# GC Vitamin D-binding protein, Oryctolagus cuniculus

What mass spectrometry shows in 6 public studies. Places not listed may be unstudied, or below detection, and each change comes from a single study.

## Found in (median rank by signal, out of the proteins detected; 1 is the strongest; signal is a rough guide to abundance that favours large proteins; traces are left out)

heart left ventricle  rank 170 of 4300 (1 study)
liver  rank 210 of 800 (3 studies, 210 to 670)
seminal plasma  rank 260 of 460 (1 study)

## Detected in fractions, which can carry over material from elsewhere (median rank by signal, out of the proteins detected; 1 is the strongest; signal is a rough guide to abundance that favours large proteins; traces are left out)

blood serum, depleted of abundant proteins (Oryctolagus cuniculus with Schistosoma japonicum)  rank 6 of 280 (1 study)
blood serum, depleted of abundant proteins  rank 10 of 310 (1 study)